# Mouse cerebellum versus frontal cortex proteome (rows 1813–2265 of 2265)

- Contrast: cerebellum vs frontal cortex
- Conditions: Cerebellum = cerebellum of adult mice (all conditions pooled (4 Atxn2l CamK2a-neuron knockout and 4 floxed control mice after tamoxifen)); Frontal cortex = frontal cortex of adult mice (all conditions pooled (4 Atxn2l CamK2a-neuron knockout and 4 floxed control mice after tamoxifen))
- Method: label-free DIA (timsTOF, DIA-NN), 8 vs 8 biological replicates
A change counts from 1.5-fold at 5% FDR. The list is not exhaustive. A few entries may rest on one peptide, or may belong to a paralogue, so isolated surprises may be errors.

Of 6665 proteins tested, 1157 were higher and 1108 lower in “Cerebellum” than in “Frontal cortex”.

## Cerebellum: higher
- RALY | 1.6-fold, q=0.008
- RBM22 | 1.6-fold, q=7e-05
- FBXL3 | 1.6-fold, q=0.001
- ARHGAP12 | 1.6-fold, q=6e-05
- GALNT1 | 1.6-fold, q=0.01
- LRCH1 | 1.6-fold, q=0.001
- SCAF8 | 1.6-fold, q=0.0009
- ZBTB20 | 1.6-fold, q=0.0003
- SNRPC | 1.6-fold, q=0.001
- TAGLN | 1.6-fold, q=6e-05
- NELFCD | 1.6-fold, q=8e-05
- POLR2L | 1.6-fold, q=0.002
- ENPP6 | 1.6-fold, q=0.001
- RAB27A | 1.6-fold, q=0.0006
- SF3B2 | 1.6-fold, q=2e-06
- BPTF | 1.6-fold, q=2e-05
- ABLIM1 | 1.6-fold, q=0.002
- SART1 | 1.6-fold, q=3e-06
- COA3 | 1.6-fold, q=0.04
- EP300 | 1.6-fold, q=0.02
- SRSF9 | 1.6-fold, q=0.001
- PHF5A | 1.6-fold, q=2e-05
- GPRC5B | 1.6-fold, q=0.0007
- NVL | 1.6-fold, q=0.002
- MORC2 | 1.6-fold, q=0.0003
- AFF4 | 1.6-fold, q=4e-05
- UTRN | 1.6-fold, q=1e-06
- ELAVL1 | 1.6-fold, q=2e-05
- SNRNP27 | 1.6-fold, q=0.0006
- SEMA6D | 1.6-fold, q=0.0007
- CUX1 | 1.6-fold, q=4e-05
- VRK1 | 1.6-fold, q=0.005
- MTM1 | 1.6-fold, q=0.001
- FEZ2 | 1.6-fold, q=0.009
- DHX9 | 1.6-fold, q=4e-07
- SUPT5H | 1.6-fold, q=3e-07
- APEX1 | 1.6-fold, q=0.0003
- CISD2 | 1.6-fold, q=0.008
- HSPG2 | 1.6-fold, q=0.0003
- SON | 1.6-fold, q=0.005
- INPP1 | 1.6-fold, q=1e-05
- ARHGEF26 | 1.6-fold, q=0.001
- PCYOX1L | 1.6-fold, q=0.004
- ABTB2 | 1.6-fold, q=0.004
- UQCC2 | 1.6-fold, q=0.009
- INTS11 | 1.6-fold, q=0.004
- BCL2L1 | 1.6-fold, q=0.02
- PRPF6 | 1.6-fold, q=2e-05
- AKT2 | 1.6-fold, q=0.0003
- CDH22 | 1.6-fold, q=0.005
- PGM1 | 1.6-fold, q=1e-06
- MTCH2 | 1.6-fold, q=0.003
- LMNA | 1.6-fold, q=6e-07
- FGFR1 | 1.6-fold, q=0.0003
- NOP10 | 1.6-fold, q=7e-05
- AHCYL1 | 1.6-fold, q=1e-06
- FGB | 1.6-fold, q=0.002
- FGF2 | 1.6-fold, q=0.005
- RPS6KA4 | 1.6-fold, q=0.007
- PRXL2A | 1.6-fold, q=0.003
- ARL5A | 1.6-fold, q=0.0005
- PAN3 | 1.6-fold, q=0.002
- DAG1 | 1.6-fold, q=0.004
- PLRG1 | 1.6-fold, q=5e-05
- PORCN | 1.6-fold, q=0.01
- ACADL | 1.6-fold, q=0.002
- RBM45 | 1.6-fold, q=0.0001
- ILF3 | 1.6-fold, q=1e-05
- PRPF8 | 1.6-fold, q=6e-07
- IFT27 | 1.6-fold, q=0.02
- CDK9 | 1.6-fold, q=0.0009
- SPHKAP | 1.6-fold, q=0.0008
- DDX24 | 1.6-fold, q=0.0005
- CCDC134 Coiled-coil domain-containing protein 134 isoform X2 from Carlito syrichta | 1.6-fold, q=0.04
- SNRPD2 | 1.6-fold, q=2e-06
- DDX46 | 1.6-fold, q=1e-05
- DOCK1 | 1.6-fold, q=1e-06
- PHF20L1 | 1.6-fold, q=0.0002
- RAPGEF5 | 1.6-fold, q=0.0005
- NONO | 1.6-fold, q=6e-07
- CTDP1 | 1.6-fold, q=0.0002
- XYLB | 1.6-fold, q=0.05
- SLC43A2 | 1.6-fold, q=0.03
- BRMS1L | 1.6-fold, q=0.007
- CPSF3 | 1.6-fold, q=2e-05
- ABCC4 | 1.6-fold, q=0.0007
- ENTPD5 | 1.6-fold, q=0.003
- THOC7 | 1.6-fold, q=0.005
- PAXBP1 | 1.6-fold, q=0.0001
- WDR82 | 1.6-fold, q=8e-05
- DDX23 | 1.6-fold, q=9e-06
- HNRNPLL | 1.6-fold, q=5e-06
- DTNBP1 | 1.6-fold, q=0.02
- STRN3 | 1.6-fold, q=3e-05
- SAFB | 1.6-fold, q=0.005
- INTS3 | 1.6-fold, q=5e-05
- NUP210 | 1.6-fold, q=0.0003
- RNF2 | 1.6-fold, q=4e-05
- CTNNBL1 | 1.6-fold, q=0.0003
- NHERF2 | 1.6-fold, q=1e-05
- CAB39L | 1.6-fold, q=0.0006
- ATAD2B | 1.6-fold, q=0.04
- HNRNPM | 1.6-fold, q=1e-07
- CMTR1 | 1.6-fold, q=0.007
- SNX33 | 1.6-fold, q=0.003
- RTF2 | 1.6-fold, q=0.008
- FAF1 | 1.6-fold, q=0.0007
- HADHA | 1.6-fold, q=0.001
- TRAPPC3 | 1.6-fold, q=0.02
- BRIX1 | 1.6-fold, q=0.04
- INPP5B | 1.6-fold, q=0.0009
- FHL1 | 1.6-fold, q=0.0004
- CPSF6 | 1.6-fold, q=3e-05
- PRPF3 | 1.6-fold, q=8e-06
- AATF | 1.6-fold, q=0.001
- ARGLU1 | 1.6-fold, q=1e-05
- CTSF | 1.6-fold, q=0.002
- ARFRP1 | 1.6-fold, q=0.01
- DDX18 | 1.6-fold, q=0.003
- YES1 | 1.6-fold, q=1e-05
- BCAR1 | 1.6-fold, q=2e-05
- SSB | 1.6-fold, q=0.0005
- RCOR1 | 1.6-fold, q=0.009
- CA3 | 1.6-fold, q=0.03
- ZBTB7A | 1.6-fold, q=0.004
- SERPINC1 | 1.6-fold, q=0.008
- PADI2 | 1.6-fold, q=0.0001
- VCAN | 1.6-fold, q=4e-05
- MCC | 1.6-fold, q=0.02
- DDX6 | 1.6-fold, q=6e-05
- SMCHD1 | 1.6-fold, q=0.002
- PCDHGC3 | 1.6-fold, q=0.0003
- KCNN2 | 1.6-fold, q=0.007
- PPIE | 1.6-fold, q=0.005
- DPP4 | 1.6-fold, q=0.04
- GYS1 | 1.6-fold, q=2e-05
- TSPAN9 | 1.6-fold, q=0.009
- PHF21A | 1.6-fold, q=0.01
- TDRKH | 1.6-fold, q=8e-06
- MAPKAPK2 | 1.6-fold, q=0.0006
- ZMPSTE24 | 1.6-fold, q=0.0002
- EXOSC1 | 1.6-fold, q=0.008
- NT5M | 1.6-fold, q=0.0004
- NUP85 | 1.6-fold, q=0.0001
- DNAJB14 | 1.6-fold, q=0.0003
- HNRNPR | 1.6-fold, q=2e-06
- ZNF771 | 1.6-fold, q=0.008
- TMEM230 Transmembrane protein 230 from Trichinella britovi | 1.6-fold, q=0.02
- CCAR1 | 1.6-fold, q=0.006
- RBMX | 1.6-fold, q=0.002
- HDGFL2 | 1.6-fold, q=0.0004
- CAPN2 | 1.6-fold, q=0.0003
- EFTUD2 | 1.6-fold, q=1e-06
- LAMB2 | 1.6-fold, q=0.0003
- DENND11 | 1.6-fold, q=0.0009
- CASP2 | 1.6-fold, q=0.03
- KANK1 | 1.6-fold, q=0.01
- LCP1 | 1.6-fold, q=0.0004
- GPATCH8 | 1.6-fold, q=0.009
- METTL14 | 1.6-fold, q=0.02
- ARFGAP3 | 1.6-fold, q=0.04
- RBM5 | 1.5-fold, q=0.0001
- MTA3 | 1.5-fold, q=0.001
- NCBP1 | 1.5-fold, q=0.0003
- IRF2BPL | 1.5-fold, q=2e-05
- ZMYM2 | 1.5-fold, q=0.0003
- ACTR8 | 1.5-fold, q=0.04
- FMO2 | 1.5-fold, q=0.03
- SLC25A29 | 1.5-fold, q=0.001
- AHNAK | 1.5-fold, q=0.002
- INPP5F | 1.5-fold, q=1e-05
- APIP | 1.5-fold, q=0.004
- HNRNPU | 1.5-fold, q=2e-07
- QRICH1 | 1.5-fold, q=0.0008
- NKAP | 1.5-fold, q=0.02
- HNRNPF | 1.5-fold, q=0.0002
- ANAPC11 | 1.5-fold, q=0.006
- AKR1B10 | 1.5-fold, q=0.005
- EMC3 | 1.5-fold, q=0.0006
- U2SURP | 1.5-fold, q=5e-05
- TMCO3 | 1.5-fold, q=0.03
- ACSL6 | 1.5-fold, q=2e-05
- MYOF | 1.5-fold, q=0.006
- HNRNPC | 1.5-fold, q=0.0001
- SF3B4 | 1.5-fold, q=3e-05
- INTS9 | 1.5-fold, q=0.0002
- CCNT1 | 1.5-fold, q=0.04
- CAPN1 | 1.5-fold, q=0.0004
- ANXA6 | 1.5-fold, q=1e-06
- NOTCH2 | 1.5-fold, q=0.01
- EWSR1 | 1.5-fold, q=0.001
- ADNP | 1.5-fold, q=2e-05
- CNTNAP4 | 1.5-fold, q=0.005
- SEMA7A | 1.5-fold, q=0.0002
- HNRNPD | 1.5-fold, q=1e-05
- DHX38 | 1.5-fold, q=0.001
- EML1 | 1.5-fold, q=0.0003
- GPX5 | 1.5-fold, q=0.04
- SRSF11 | 1.5-fold, q=0.0003
- ADCY1 | 1.5-fold, q=0.0003
- CDC40 | 1.5-fold, q=2e-05
- TMED4 | 1.5-fold, q=0.0004
- TMX3 | 1.5-fold, q=0.002
- RIMOC1 | 1.5-fold, q=0.0002
- SGCE | 1.5-fold, q=0.0004
- FIS1 | 1.5-fold, q=0.001
- RBM12 | 1.5-fold, q=0.001
- DDX56 | 1.5-fold, q=0.04
- ALB | 1.5-fold, q=0.001
- PARP1 | 1.5-fold, q=3e-06
- SCRN2 | 1.5-fold, q=0.02
- INTS1 | 1.5-fold, q=0.02
- NOP56 | 1.5-fold, q=4e-06
- GABRB2 | 1.5-fold, q=0.0003
- ARHGAP5 | 1.5-fold, q=3e-06
- AGPAT3 | 1.5-fold, q=4e-06
- PHLDB1 | 1.5-fold, q=0.0005
- CHL1 | 1.5-fold, q=1e-05
- DAB2 | 1.5-fold, q=0.01
- CDC5L | 1.5-fold, q=2e-05
- AGO2 | 1.5-fold, q=4e-07
- KDM3B | 1.5-fold, q=0.0003
- MYO1C | 1.5-fold, q=2e-05
- SPOCK2 | 1.5-fold, q=0.002
- SMARCE1 | 1.5-fold, q=8e-05
- AK2 | 1.5-fold, q=8e-05
- THOC3 | 1.5-fold, q=5e-06
- SRSF10 | 1.5-fold, q=0.002
- CTPS2 | 1.5-fold, q=4e-05
- C18orf25 | 1.5-fold, q=0.01
- CYB5R1 | 1.5-fold, q=0.007
- XIAP | 1.5-fold, q=0.01
- HADH | 1.5-fold, q=0.009
- RNGTT | 1.5-fold, q=0.006
- SUPT6H | 1.5-fold, q=2e-05
- ZMYM4 | 1.5-fold, q=0.005
- GSDME | 1.5-fold, q=0.01
- FAM131B Family with sequence similarity 131 member B from Papio anubis | 1.5-fold, q=0.0006
- NADK2 | 1.5-fold, q=0.0003
- ANXA1 | 1.5-fold, q=0.005
- LDB3 | 1.5-fold, q=0.02
- EZH1 | 1.5-fold, q=0.03
- KCNAB1 | 1.5-fold, q=9e-06
- ACSF2 | 1.5-fold, q=0.02
- PDLIM5 | 1.5-fold, q=0.001
- TRIM28 | 1.5-fold, q=7e-06
- POP1 | 1.5-fold, q=0.05
- SRPRB | 1.5-fold, q=0.0008
- AIFM1 | 1.5-fold, q=5e-06
- LSM6 | 1.5-fold, q=0.03
- TOP1 | 1.5-fold, q=0.0001
- PHF10 | 1.5-fold, q=0.001
- U2AF2 | 1.5-fold, q=6e-06
- KLC4 | 1.5-fold, q=0.003
- MED21 | 1.5-fold, q=0.02
- CLVS1 | 1.5-fold, q=0.001
- PTPN4 | 1.5-fold, q=0.01
- SNX18 | 1.5-fold, q=0.001
- CPSF7 | 1.5-fold, q=8e-05
- GNA12 | 1.5-fold, q=0.001

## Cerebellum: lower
- NUDT3 | 1.6-fold, q=0.04
- MDP1 | 1.6-fold, q=0.02
- MYCBP2 | 1.6-fold, q=4e-06
- PPIP5K1 | 1.6-fold, q=7e-07
- TTLL1 | 1.6-fold, q=0.002
- IFT74 | 1.6-fold, q=0.0009
- NLGN3 | 1.6-fold, q=7e-06
- ATAT1 | 1.6-fold, q=0.003
- CRTAC1 | 1.6-fold, q=0.0005
- GRM2 | 1.6-fold, q=6e-06
- TADA1 | 1.6-fold, q=0.03
- MDGA2 | 1.6-fold, q=0.002
- PCNX1 | 1.6-fold, q=0.01
- CCNY | 1.6-fold, q=0.001
- CELF4 | 1.6-fold, q=0.003
- ARHGEF9 | 1.6-fold, q=4e-07
- SEPTIN10 | 1.6-fold, q=0.002
- FLRT1 | 1.6-fold, q=0.0003
- CBL | 1.6-fold, q=2e-05
- STON2 | 1.6-fold, q=5e-05
- TSPAN14 | 1.6-fold, q=0.03
- ZC2HC1A | 1.6-fold, q=2e-05
- RAP1GDS1 | 1.6-fold, q=4e-06
- DHX57 | 1.6-fold, q=0.005
- PTPN9 | 1.6-fold, q=6e-05
- CLIP2 | 1.6-fold, q=2e-07
- TFE3 | 1.6-fold, q=0.01
- GAS2 | 1.6-fold, q=0.004
- THNSL1 | 1.6-fold, q=0.0002
- REEP1 | 1.6-fold, q=0.002
- FKBP1B | 1.6-fold, q=0.004
- ARHGDIA | 1.6-fold, q=2e-06
- KLHL22 | 1.6-fold, q=8e-06
- PRKACA | 1.6-fold, q=0.01
- SRM | 1.6-fold, q=0.0002
- PLXNA3 | 1.6-fold, q=5e-05
- C2orf69 | 1.6-fold, q=0.004
- EEF1B2 | 1.6-fold, q=0.04
- ITPKA | 1.6-fold, q=0.0006
- NUMB | 1.6-fold, q=4e-06
- AP3B2 | 1.6-fold, q=3e-06
- GALNT16 | 1.6-fold, q=0.0004
- ARHGAP44 | 1.6-fold, q=2e-06
- VPS51 | 1.6-fold, q=9e-05
- NISCH | 1.6-fold, q=3e-05
- DPH6 | 1.6-fold, q=0.01
- PGRMC1 | 1.6-fold, q=0.03
- PDCD10 | 1.6-fold, q=0.0002
- PITPNC1 | 1.6-fold, q=0.0001
- EPB41L1 | 1.6-fold, q=5e-06
- CAMSAP1 | 1.6-fold, q=1e-05
- DENND6B | 1.6-fold, q=0.006
- OTUB2 | 1.6-fold, q=0.0004
- ROGDI | 1.6-fold, q=0.0007
- ATG13 | 1.6-fold, q=0.004
- TLE1 | 1.6-fold, q=0.04
- DIAPH2 | 1.6-fold, q=6e-05
- MRPS31 | 1.6-fold, q=0.01
- CEP41 | 1.6-fold, q=3e-05
- LRRC4B | 1.6-fold, q=1e-05
- DMXL2 | 1.6-fold, q=1e-08
- PGBD5 | 1.6-fold, q=0.0002
- GAD2 | 1.6-fold, q=8e-05
- PSMB5 | 1.6-fold, q=0.0003
- HERC4 | 1.6-fold, q=1e-05
- PGAM5 | 1.6-fold, q=0.0005
- NSF | 1.6-fold, q=4e-06
- PTPRJ | 1.6-fold, q=0.0004
- BBS1 | 1.6-fold, q=0.0009
- FRMD4B | 1.6-fold, q=0.03
- LANCL1 | 1.6-fold, q=0.0002
- APP | 1.6-fold, q=0.001
- RNF112 | 1.6-fold, q=0.0002
- CYRIB | 1.6-fold, q=5e-05
- TGFBRAP1 | 1.6-fold, q=0.002
- SCYL2 | 1.6-fold, q=2e-06
- FGGY | 1.6-fold, q=0.02
- EXOC4 | 1.6-fold, q=6e-07
- RGS6 | 1.6-fold, q=2e-06
- MTMR12 | 1.6-fold, q=5e-05
- REPS2 | 1.6-fold, q=0.003
- NAA30 | 1.6-fold, q=0.0001
- GIPC2 | 1.6-fold, q=0.0008
- TSC22D3 | 1.6-fold, q=0.002
- PIP4K2A | 1.6-fold, q=0.002
- BCL2L13 | 1.6-fold, q=0.001
- GIPC1 | 1.6-fold, q=0.003
- FAXC | 1.6-fold, q=0.0001
- SHTN1 | 1.6-fold, q=0.001
- APC | 1.6-fold, q=6e-07
- ZNF330 | 1.6-fold, q=0.002
- SH2D3C | 1.6-fold, q=0.02
- EXOC3 | 1.6-fold, q=4e-06
- KCNAB2 | 1.6-fold, q=0.0002
- MAP6D1 | 1.6-fold, q=0.006
- GAREM1 | 1.6-fold, q=0.01
- LRCH2 | 1.6-fold, q=0.0001
- NT5C3A | 1.6-fold, q=5e-05
- ZC3H12B | 1.6-fold, q=0.002
- STRADB | 1.6-fold, q=0.02
- PCNX3 | 1.6-fold, q=0.004
- SLC8A1 | 1.6-fold, q=0.0003
- SRC | 1.6-fold, q=1e-05
- ASNS | 1.6-fold, q=3e-05
- GNL1 | 1.6-fold, q=7e-06
- VTA1 | 1.6-fold, q=3e-05
- RAD23B | 1.6-fold, q=0.004
- MYO18A | 1.6-fold, q=1e-06
- PLA2G6 | 1.6-fold, q=0.0009
- ERI3 | 1.6-fold, q=0.02
- RLBP1 | 1.6-fold, q=0.001
- GID8 | 1.6-fold, q=0.0006
- MICAL3 | 1.6-fold, q=5e-06
- DPP9 | 1.6-fold, q=0.004
- LPIN2 | 1.6-fold, q=0.007
- TLK1 | 1.6-fold, q=0.03
- NRDC | 1.6-fold, q=0.0001
- DCTN3 | 1.6-fold, q=0.002
- RNF41 | 1.6-fold, q=0.02
- OCRL | 1.6-fold, q=5e-05
- SLC24A2 | 1.6-fold, q=0.0004
- DNAJC13 | 1.6-fold, q=8e-06
- FCHSD1 | 1.6-fold, q=0.002
- ARHGAP27 | 1.5-fold, q=0.04
- LGALSL | 1.5-fold, q=0.005
- UBQLN1 | 1.5-fold, q=0.04
- TMEM63B | 1.5-fold, q=0.0006
- NEO1 | 1.5-fold, q=8e-05
- TIMM8B | 1.5-fold, q=0.04
- LDHA | 1.5-fold, q=2e-05
- KIDINS220 Kinase D-interacting substrate of 220 kDa | 1.5-fold, q=4e-07
- ULK2 | 1.5-fold, q=0.001
- NAPB | 1.5-fold, q=2e-06
- CC2D1A | 1.5-fold, q=0.004
- SAMD12 | 1.5-fold, q=0.02
- CPT1C | 1.5-fold, q=0.04
- RNF141 | 1.5-fold, q=0.002
- LRRC57 | 1.5-fold, q=0.0002
- KIFC3 | 1.5-fold, q=0.01
- MRPS24 | 1.5-fold, q=0.04
- ATG16L1 | 1.5-fold, q=0.002
- CAMSAP3 | 1.5-fold, q=1e-05
- ANXA11 | 1.5-fold, q=0.0006
- PRKAR1B | 1.5-fold, q=2e-05
- RAB1B | 1.5-fold, q=0.02
- TBC1D10A | 1.5-fold, q=3e-05
- CARM1 | 1.5-fold, q=0.0002
- SRPK1 | 1.5-fold, q=0.05
- TPM1 | 1.5-fold, q=0.02
- LSAMP | 1.5-fold, q=0.0001
- EXTL3 | 1.5-fold, q=0.0005
- CSNK2A2 | 1.5-fold, q=2e-06
- HOOK1 | 1.5-fold, q=0.0001
- IQSEC3 | 1.5-fold, q=0.0005
- LETMD1 | 1.5-fold, q=0.009
- CCDC28A | 1.5-fold, q=0.007
- NBEA | 1.5-fold, q=6e-07
- MYO9A | 1.5-fold, q=3e-05
- IFT46 | 1.5-fold, q=0.01
- PANK2 | 1.5-fold, q=4e-05
- PSD3 | 1.5-fold, q=0.008
- NTM | 1.5-fold, q=4e-05
- TMX4 | 1.5-fold, q=0.0005
- TKFC | 1.5-fold, q=0.003
- TTYH1 | 1.5-fold, q=0.009
- ACTR10 | 1.5-fold, q=0.03
- MAP1A | 1.5-fold, q=7e-06
- PDPK1 | 1.5-fold, q=0.001
- YKT6 | 1.5-fold, q=0.01
- PPME1 | 1.5-fold, q=2e-06
- MTFP1 | 1.5-fold, q=0.02
- PLEKHM3 | 1.5-fold, q=0.01
- CAMKK2 | 1.5-fold, q=0.001
- NRXN1 | 1.5-fold, q=2e-06
- TNPO2 | 1.5-fold, q=1e-05
- DLGAP4 | 1.5-fold, q=3e-05
- WDTC1 | 1.5-fold, q=0.002
- IGSF9B | 1.5-fold, q=4e-05
- ARNT2 | 1.5-fold, q=0.0005
- NAPG | 1.5-fold, q=4e-07
- PACSIN1 | 1.5-fold, q=8e-05
- CPEB3 | 1.5-fold, q=0.002
- C2CD5 | 1.5-fold, q=9e-05
- DYNC1I2 | 1.5-fold, q=0.0008
- CCM2 | 1.5-fold, q=0.002
- JAKMIP2 | 1.5-fold, q=2e-05
- TACC1 | 1.5-fold, q=1e-05
- AGFG1 | 1.5-fold, q=0.0003
- PIK3R1 | 1.5-fold, q=0.0002
- FMN2 | 1.5-fold, q=0.007
- ARMC8 | 1.5-fold, q=0.0001
- ARPC3 | 1.5-fold, q=2e-06
- AP3M2 | 1.5-fold, q=6e-05